**Sus scrofa TNNT2 Uncharacterized protein [ENSSSCP00000026957]**

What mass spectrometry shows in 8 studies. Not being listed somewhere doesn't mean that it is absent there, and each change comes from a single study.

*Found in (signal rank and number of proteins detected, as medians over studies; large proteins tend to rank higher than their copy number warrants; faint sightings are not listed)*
- right ventricle	#17 of 5000 (1 study)
- left ventricle	#29 of 5000 (1 study)
- heart	#21 of 2400 (1 study)
- heart left ventricle	#22 of 2400 (2 studies, 20 to 23)
- right atrium	#38 of 5200 (1 study)
- left atrium	#49 of 5200 (1 study)
- heart	#33 of 1400 (1 study)
- longissimus dorsi muscle	#3500 of 5100 (1 study)

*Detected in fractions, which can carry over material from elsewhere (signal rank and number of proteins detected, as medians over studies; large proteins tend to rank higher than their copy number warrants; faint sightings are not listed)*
- heart, extracellular matrix	#34 of 530 (1 study)

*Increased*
- Duchenne muscular dystrophy model (DMD exon 52 deletion) vs wild type, in skeletal muscle (tibialis cranialis) of 3.5-month-old pigs: quantified only in DMD (n=3)